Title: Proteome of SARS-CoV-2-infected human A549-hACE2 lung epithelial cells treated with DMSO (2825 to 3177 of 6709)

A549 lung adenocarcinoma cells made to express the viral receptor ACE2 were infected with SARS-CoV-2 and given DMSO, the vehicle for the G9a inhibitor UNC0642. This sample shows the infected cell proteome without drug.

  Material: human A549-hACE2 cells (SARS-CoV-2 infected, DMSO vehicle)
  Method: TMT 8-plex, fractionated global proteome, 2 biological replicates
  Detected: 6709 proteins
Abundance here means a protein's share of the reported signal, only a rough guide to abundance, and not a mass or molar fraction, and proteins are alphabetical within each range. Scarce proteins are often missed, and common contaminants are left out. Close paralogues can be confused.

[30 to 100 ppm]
  Active breakpoint cluster region-related protein (ABR)
  Ankyrin repeat- and BTB/POZ domain-containing protein 3 (ABTB3)
  Acyl-CoA-binding domain-containing protein 6 (ACBD6)
  Lysosomal acid phosphatase (ACP2)
  Acireductone dioxygenase (ADI1)
  ADP-ribosylhydrolase ARH3 (ADPRS)
  ATPase family gene 2 protein homolog B (AFG2B)
  A-kinase anchor protein 8 (AKAP8)
  Dolichyl-phosphate beta-glucosyltransferase (ALG5)
  Anaphase-promoting complex subunit 1 (ANAPC1)
  Anoctamin-10 (ANO10)
  Annexin A8-like protein 1 (ANXA8L1/ANXA8)
  AP-2 complex subunit sigma (AP2S1)
  MICOS complex subunit MIC26 (APOO)
  MICOS complex subunit MIC27 (APOOL)
  Arfaptin-2 (ARFIP2)
  Rho guanine nucleotide exchange factor 18 (ARHGEF18)
  AT-rich interactive domain-containing protein 1B (ARID1B)
  AT-rich interactive domain-containing protein 2 (ARID2)
  PRA1 family protein 3 (ARL6IP5)
  ADP-ribosylation factor-like protein 8A (ARL8A)
  Actin-related protein 2/3 complex subunit 1B (ARPC1B)
  cAMP-regulated phosphoprotein 19 (ARPP19)
  ATPase inhibitor, mitochondrial (ATP5IF1)
  ATP synthase F(0) complex subunit e, mitochondrial (ATP5ME)
  ATP synthase F(0) complex subunit g, mitochondrial (ATP5MG)
  ATP synthase F(0) complex subunit k, mitochondrial (ATP5MK)
  V-type proton ATPase subunit S1 (ATP6AP1)
  Lipid droplet-regulating VLDL assembly factor AUP1 (AUP1)
  Cell death regulator Aven (AVEN)
  Late secretory pathway protein AVL9 homolog (AVL9)
  BAG family molecular chaperone regulator 1 (BAG1)
  Bromodomain adjacent to zinc finger domain protein 2A (BAZ2A)
  Bcl-2-like protein 13 (BCL2L13)
  Mitochondrial chaperone BCS1 (BCS1L)
  Myc box-dependent-interacting protein 1 (BIN1)
  BRO1 domain-containing protein BROX (BROX)
  Protein Njmu-R1 (C17orf75)
  Glycoprotein-N-acetylgalactosamine 3-beta-galactosyltransferase 1 (C1GALT1)
  C2 domain-containing protein 5 (C2CD5)
  Caspase activity and apoptosis inhibitor 1 (CAAP1)
  Calcium/calmodulin-dependent protein kinase type II subunit gamma (CAMK2G)
  Calmodulin-regulated spectrin-associated protein 2 (CAMSAP2)
  Calcium-regulated heat-stable protein 1 (CARHSP1)
  Coiled-coil and C2 domain-containing protein 1B (CC2D1B)
  Coiled-coil domain-containing protein 137 (CCDC137)
  Mitochondrial potassium channel (CCDC51)
  Girdin (CCDC88A)
  Coiled-coil domain-containing protein 9 (CCDC9)
  Coiled-coil domain-containing protein 90B, mitochondrial (CCDC90B)
  Cell cycle progression protein 1 (CCPG1)
  CD151 antigen (CD151)
  CD2 antigen cytoplasmic tail-binding protein 2 (CD2BP2)
  CD81 antigen (CD81)
  Hsp90 co-chaperone Cdc37-like 1 (CDC37L1)
  Pre-mRNA-processing factor 17 (CDC40)
  Cadherin-2 (CDH2)
  Protein CDV3 homolog (CDV3)
  Cell adhesion molecule CEACAM6 (CEACAM6)
  Ceramide transfer protein (CERT1)
  Craniofacial development protein 1 (CFDP1)
  Chromatin assembly factor 1 subunit B (CHAF1B)
  Charged multivesicular body protein 1a (CHMP1A)
  Charged multivesicular body protein 3 (CHMP3)
  Charged multivesicular body protein 6 (CHMP6)
  Charged multivesicular body protein 7 (CHMP7)
  ATP-dependent Clp protease proteolytic subunit, mitochondrial (CLPP)
  Clusterin (CLU)
  Carboxymethylenebutenolidase homolog (CMBL)
  Protein canopy homolog 2 (CNPY2)
  Protein canopy homolog 3 (CNPY3)
  Cytochrome c oxidase assembly factor 6 homolog (COA6)
  Conserved oligomeric Golgi complex subunit 3 (COG3)
  Coilin (COIL)
  COMM domain-containing protein 9 (COMMD9)
  Copine-2 (CPNE2)
  Cyclic AMP-responsive element-binding protein 1 (CREB1)
  Cysteine-rich protein 1 (CRIP1)
  Cysteine and glycine-rich protein 2 (CSRP2)
  Lysosomal protective protein (CTSA)
  Cathepsin Z (CTSZ)
  Cytochrome b5 type B (CYB5B)
  Dystroglycan 1 (DAG1)
  Lipoamide acyltransferase component of branched-chain alpha-keto acid dehydrogenase complex, mitochondrial (DBT)
  m7GpppX diphosphatase (DCPS)
  Deoxycytidylate deaminase (DCTD)
  Probable ATP-dependent RNA helicase DDX47 (DDX47)
  ATP-dependent RNA helicase DDX51 (DDX51)
  ATP-dependent RNA helicase DDX55 (DDX55)
  DNA fragmentation factor subunit alpha (DFFA)
  Dihydroorotate dehydrogenase (quinone), mitochondrial (DHODH)
  Diablo IAP-binding mitochondrial protein (DIABLO)
  DNA methyltransferase 1-associated protein 1 (DMAP1)
  DnaJ homolog subfamily B member 4 (DNAJB4)
  Aspartyl aminopeptidase (DNPEP)
  Dedicator of cytokinesis protein 9 (DOCK9)
  Diphthine methyl ester synthase (DPH5)
  Dolichol-phosphate mannosyltransferase subunit 1 (DPM1)
  Protein C-mannosyl-transferase DPY19L1 (DPY19L1)
  Dihydropyrimidinase-related protein 5 (DPYSL5)
  Segment polarity protein dishevelled homolog DVL-2 (DVL2)
  Dynein light chain roadblock-type 1 (DYNLRB1)
  Ethylmalonyl-CoA decarboxylase (ECHDC1)
  Peroxisomal bifunctional enzyme (EHHADH)
  ER membrane protein complex subunit 3 (EMC3)
  ER membrane protein complex subunit 8 (EMC8)
  Echinoderm microtubule-associated protein-like 1 (EML1)
  Ephrin type-A receptor 2 (EPHA2)
  Epidermal growth factor receptor kinase substrate 8 (EPS8)
  DNA repair endonuclease XPF (ERCC4)
  Protein FAM177A1 (FAM177A1)
  FAST kinase domain-containing protein 2, mitochondrial (FASTKD2)
  FHF complex subunit HOOK interacting protein 2A (FHIP2A)
  FH1/FH2 domain-containing protein 1 (FHOD1)
  Fibronectin (FN1)
  Formin-binding protein 4 (FNBP4)
  Protein farnesyltransferase/geranylgeranyltransferase type-1 subunit alpha (FNTA)
  Alpha-(1,6)-fucosyltransferase (FUT8)
  FYVE and coiled-coil domain-containing protein 1 (FYCO1)
  Polypeptide N-acetylgalactosaminyltransferase 1 (GALNT1)
  Polypeptide N-acetylgalactosaminyltransferase 4 (GALNT4)
  Gigaxonin (GAN)
  Gamma-glutamyl hydrolase (GGH)
  Growth hormone-inducible transmembrane protein (GHITM)
  Glia maturation factor beta (GMFB)
  Guanine nucleotide-binding protein G(I)/G(S)/G(T) subunit beta-1 (GNB1)
  Glypican-6 (GPC6)
  Retinoic acid-induced protein 3 (GPRC5A)
  Maleylacetoacetate isomerase (GSTZ1)
  General transcription factor 3C polypeptide 2 (GTF3C2)
  General transcription factor 3C polypeptide 3 (GTF3C3)
  General transcription factor 3C polypeptide 5 (GTF3C5)
  Histone H2B type 2-E (H2BC21/H2BC11/H2BC3/…)
  Histone deacetylase 1 (HDAC1)
  Heme-binding protein 2 (HEBP2)
  Probable E3 ubiquitin-protein ligase HERC1 (HERC1)
  HLA class I histocompatibility antigen, C alpha chain (HLA-C)
  Abasic site processing protein HMCES (HMCES)
  Heat shock 70 kDa protein 13 (HSPA13)
  Basement membrane-specific heparan sulfate proteoglycan core protein (HSPG2)
  Huntingtin-interacting protein K (HYPK)
  Interferon-induced 35 kDa protein (IFI35)
  Intraflagellar transport protein 81 homolog (IFT81)
  Integrin-linked kinase-associated serine/threonine phosphatase 2C (ILKAP)
  Inosine-5'-monophosphate dehydrogenase 1 (IMPDH1)
  Integrator complex subunit 7 (INTS7)
  Importin-11 (IPO11)
  Interferon regulatory factor 2-binding protein 2 (IRF2BP2)
  Probable E3 ubiquitin-protein ligase IRF2BPL (IRF2BPL)
  Kinesin-like protein KIF3B (KIF3B)
  Kynurenine--oxoglutarate transaminase 3 (KYAT3)
  LanC-like protein 2 (LANCL2)
  Leucine carboxyl methyltransferase 1 (LCMT1)
  LLGL scribble cell polarity complex component 2 (LLGL2)
  VIP36-like protein (LMAN2L)
  Endoplasmic reticulum junction formation protein lunapark (LNPK)
  E3 ubiquitin-protein ligase LRSAM1 (LRSAM1)
  U6 snRNA-associated Sm-like protein LSm2 (LSM2)
  Lysophospholipase-like protein 1 (LYPLAL1)
  Transcription factor MafK (MAFK)
  Dolichyl-diphosphooligosaccharide--protein glycosyltransferase subunit MAGT1 (MAGT1)
  m-AAA protease-interacting protein 1, mitochondrial (MAIP1)
  Mitogen-activated protein kinase 14 (MAPK14)
  Mitogen-activated protein kinase 3 (MAPK3)
  Mitogen-activated protein kinase 9 (MAPK9)
  Methylcrotonoyl-CoA carboxylase subunit alpha, mitochondrial (MCCC1)
  Methyl-CpG-binding protein 2 (MECP2)
  N(6)-adenosine-methyltransferase non-catalytic subunit METTL14 (METTL14)
  Mitofusin-2 (MFN2)
  Mitochondrial genome maintenance exonuclease 1 (MGME1)
  Glutathione S-transferase 3, mitochondrial (MGST3)
  Melanophilin (MLPH)
  M-phase phosphoprotein 8 (MPHOSPH8)
  Methylthioribose-1-phosphate isomerase (MRI1)
  Large ribosomal subunit protein uL2m (MRPL2)
  Large ribosomal subunit protein bL32m (MRPL32)
  Large ribosomal subunit protein mL46 (MRPL46)
  Large ribosomal subunit protein mL50 (MRPL50)
  Small ribosomal subunit protein uS15m (MRPS15)
  Small ribosomal subunit protein uS17m (MRPS17)
  Small ribosomal subunit protein mS23 (MRPS23)
  Metallothionein-2 (MT2A/MT1G)
  Metastasis-associated protein MTA1 (MTA1)
  Mitochondrial amidoxime reducing component 2 (MTARC2)
  Mitochondrial ribosome-associated GTPase 1 (MTG1)
  Metaxin-2 (MTX2)
  NAD kinase 2, mitochondrial (NADK2)
  NADH dehydrogenase [ubiquinone] 1 alpha subcomplex subunit 12 (NDUFA12)
  NADH dehydrogenase [ubiquinone] 1 alpha subcomplex subunit 5 (NDUFA5)
  NADH dehydrogenase [ubiquinone] 1 alpha subcomplex subunit 6 (NDUFA6)
  NADH dehydrogenase [ubiquinone] 1 alpha subcomplex subunit 7 (NDUFA7)
  NADH dehydrogenase [ubiquinone] 1 alpha subcomplex assembly factor 4 (NDUFAF4)
  Protein arginine methyltransferase NDUFAF7, mitochondrial (NDUFAF7)
  NADH dehydrogenase [ubiquinone] 1 subunit C2 (NDUFC2/NDUFC2-KCTD14)
  NADH dehydrogenase [ubiquinone] iron-sulfur protein 4, mitochondrial (NDUFS4)
  Negative elongation factor B (NELFB)
  Nuclear factor NF-kappa-B p105 subunit (NFKB1)
  Deaminated glutathione amidase (NIT1)
  Neuropilin-2 (NRP2)
  Oxidized purine nucleoside triphosphate hydrolase (NUDT1)
  5-oxoprolinase (OPLAH)
  tRNA N6-adenosine threonylcarbamoyltransferase (OSGEP)
  Osteoclast-stimulating factor 1 (OSTF1)
  3-oxoacyl-[acyl-carrier-protein] synthase, mitochondrial (OXSM)
  Prolyl 3-hydroxylase 1 (P3H1)
  Platelet-activating factor acetylhydrolase IB subunit alpha2 (PAFAH1B2)
  Poly(ADP-ribose) glycohydrolase (PARG)
  Protein PAXX (PAXX)
  Protein polybromo-1 (PBRM1)
  Choline-phosphate cytidylyltransferase A (PCYT1A)
  2',5'-phosphodiesterase 12 (PDE12)
  3-phosphoinositide-dependent protein kinase 1 (PDPK1/PDPK2P)
  Peroxisomal biogenesis factor 19 (PEX19)
  PHD finger protein 14 (PHF14)
  Phosphatidylinositol 4-kinase type 2-alpha (PI4K2A)
  GPI-anchor transamidase (PIGK)
  Phosphatidylinositol 5-phosphate 4-kinase type-2 beta (PIP4K2B)
  Serine/threonine-protein kinase N1 (PKN1)
  Perilipin-2 (PLIN2)
  Xaa-Arg dipeptidase (PM20D2)
  DNA-directed RNA polymerases I and III subunit RPAC1 (POLR1C)
  Serum paraoxonase/lactonase 3 (PON3)
  Suppressor of SWI4 1 homolog (PPAN)
  Peptidyl-prolyl cis-trans isomerase G (PPIG)
  RING-type E3 ubiquitin-protein ligase PPIL2 (PPIL2)
  Protein phosphatase 1B (PPM1B)
  Protein phosphatase 1 regulatory subunit 12C (PPP1R12C)
  Calcineurin subunit B type 1 (PPP3R1)
  5'-AMP-activated protein kinase subunit beta-1 (PRKAB1)
  Pre-mRNA-splicing factor 38B (PRPF38B)
  Ribose-phosphate pyrophosphokinase 2 (PRPS2)
  Protein PRRC2A (PRRC2A)
  Proteasome assembly chaperone 1 (PSMG1)
  Proteasome assembly chaperone 2 (PSMG2)
  Protein tyrosine phosphatase type IVA 2 (PTP4A2)
  Tyrosine-protein phosphatase non-receptor type 6 (PTPN6)
  Tyrosine-protein phosphatase non-receptor type 9 (PTPN9)
  Periodic tryptophan protein 2 homolog (PWP2)
  Pyrroline-5-carboxylate reductase 2 (PYCR2)
  Ras-related protein Rab-13 (RAB13)
  Ras-related protein Rab-27B (RAB27B)
  Ras-related protein Rab-32 (RAB32)
  Ras-related protein Rab-3D (RAB3D)
  UV excision repair protein RAD23 homolog A (RAD23A)
  Ras-associated and pleckstrin homology domains-containing protein 1 (RAPH1)
  RNA-binding protein 42 (RBM42)
  RNA-binding protein 6 (RBM6)
  Retinol dehydrogenase 13 (RDH13)
  Protein RER1 (RER1)
  Receptor-interacting serine/threonine-protein kinase 1 (RIPK1)
  RING finger protein 214 (RNF214)
  Ribulose-phosphate 3-epimerase (RPE)
  Large ribosomal subunit protein uL29 (RPL35)
  Ribonuclease P protein subunit p30 (RPP30)
  Small ribosomal subunit protein uS12 (RPS23)
  Regulatory-associated protein of mTOR (RPTOR)
  U3 small nucleolar RNA-interacting protein 2 (RRP9)
  RNA 3'-terminal phosphate cyclase (RTCA)
  Replication termination factor 2 (RTF2)
  SAP30-binding protein (SAP30BP)
  SR-related and CTD-associated factor 8 (SCAF8)
  Splicing regulator SDE2 (SDE2)
  Stromal cell-derived factor 2-like protein 1 (SDF2L1)
  Translocation protein SEC62 (SEC62)
  Histone-lysine N-methyltransferase SETD7 (SETD7)
  SH3 domain-binding glutamic acid-rich-like protein 3 (SH3BGRL3)
  Endophilin-B2 (SH3GLB2)
  Leucine-rich repeat protein SHOC-2 (SHOC2)
  SLAIN motif-containing protein 2 (SLAIN2)
  Mitochondrial ornithine transporter 1 (SLC25A15)
  Solute carrier family 2, facilitated glucose transporter member 1 (SLC2A1)
  Solute carrier family 2, facilitated glucose transporter member 3 (SLC2A3/SLC2A14)
  Sodium-coupled neutral amino acid symporter 2 (SLC38A2)
  Stromal membrane-associated protein 1 (SMAP1)
  SWI/SNF-related matrix-associated actin-dependent regulator of chromatin subfamily B member 1 (SMARCB1)
  Survival of motor neuron-related-splicing factor 30 (SMNDC1)
  Synaptosomal-associated protein 23 (SNAP23)
  Small nuclear ribonucleoprotein Sm D1 (SNRPD1)
  Small nuclear ribonucleoprotein G (SNRPG/SNRPGP15)
  NHP2-like protein 1 (SNU13)
  Sorting nexin-3 (SNX3)
  SPATS2-like protein (SPATS2L)
  Maspardin (SPG21)
  Mitochondrial inner membrane m-AAA protease component paraplegin (SPG7)
  S1 RNA-binding domain-containing protein 1 (SRBD1)
  Splicing regulatory glutamine/lysine-rich protein 1 (SREK1)
  Signal recognition particle 19 kDa protein (SRP19)
  SRSF protein kinase 1 (SRPK1)
  Sulfiredoxin-1 (SRXN1)
  RNA polymerase II subunit A C-terminal domain phosphatase SSU72 (SSU72)
  AMSH-like protease (STAMBPL1)
  Signal transducer and activator of transcription 6 (STAT6)
  Serine/threonine-protein kinase 4 (STK4)
  Syntaxin-binding protein 1 (STXBP1)
  Synaptogyrin-2 (SYNGR2)
  Threonine--tRNA ligase, mitochondrial (TARS2)
  Ribosome quality control complex subunit TCF25 (TCF25)
  V-type proton ATPase 116 kDa subunit a 3 (TCIRG1)
  Alpha-globin transcription factor CP2 (TFCP2)
  Protein THEM6 (THEM6)
  Protein timeless homolog (TIMELESS)
  Mitochondrial import inner membrane translocase subunit Tim23 (TIMM23/TIMM23B)
  Tight junction protein 2 (TJP2)
  Thymidine kinase, cytosolic (TK1)
  Talin-2 (TLN2)
  Translation machinery-associated protein 16 (TMA16)
  Transmembrane emp24 domain-containing protein 3 (TMED3)
  Transmembrane emp24 domain-containing protein 5 (TMED5)
  Transmembrane protein 106B (TMEM106B)
  Transmembrane protein 263 (TMEM263)
  Mitochondrial import receptor subunit TOM34 (TOMM34)
  Torsin-4A (TOR4A)
  Transformer-2 protein homolog alpha (TRA2A)
  Trafficking protein particle complex subunit 12 (TRAPPC12)
  Trafficking protein particle complex subunit 8 (TRAPPC8)
  E3 ubiquitin-protein ligase TRIM32 (TRIM32)
  TRIO and F-actin-binding protein (TRIOBP)
  tRNA (guanine(37)-N(1))-methyltransferase (TRMT5)
  Tetratricopeptide repeat protein 4 (TTC4)
  Gamma-tubulin complex component 3 (TUBGCP3)
  Thioredoxin, mitochondrial (TXN2)
  Ubiquitin-associated protein 1 (UBAP1)
  Ubiquitin conjugation factor E4 A (UBE4A)
  Ubiquitin-like protein 5 (UBL5)
  UBX domain-containing protein 4 (UBXN4)
  Ubiquitin carboxyl-terminal hydrolase isozyme L3 (UCHL3)
  Uridine-cytidine kinase 2 (UCK2)
  Ubiquitin-fold modifier-conjugating enzyme 1 (UFC1)
  Ufm1-specific protease 2 (UFSP2)
  E3 ubiquitin-protein ligase UHRF1 (UHRF1)
  Uroporphyrinogen decarboxylase (UROD)
  Ubiquitin carboxyl-terminal hydrolase 48 (USP48)
  Probable U3 small nucleolar RNA-associated protein 11 (UTP11)
  Vesicle-associated membrane protein 3 (VAMP3)
  Villin-1 (VIL1)
  Vitamin K epoxide reductase complex subunit 1-like protein 1 (VKORC1L1)
  Vacuolar protein-sorting-associated protein 25 (VPS25)
  Vacuolar protein-sorting-associated protein 36 (VPS36)
  Vacuolar protein sorting-associated protein 4B (VPS4B)
  Syndetin (VPS50)
  Vacuolar protein sorting-associated protein 52 homolog (VPS52)
  Serine/threonine-protein kinase VRK2 (VRK2)
  Vesicle transport through interaction with t-SNAREs homolog 1B (VTI1B)
  Actin nucleation-promoting factor WASL (WASL)
  WW domain-binding protein 2 (WBP2)
  WD repeat-containing protein 26 (WDR26)
  WD repeat-containing protein 62 (WDR62)
  WD repeat-containing protein 75 (WDR75)
  Protein Wiz (WIZ)
  YTH domain-containing family protein 2 (YTHDF2)
  Zinc finger MYM-type protein 2 (ZMYM2)
  Zinc finger protein 609 (ZNF609)
  Protein zwilch homolog (ZWILCH)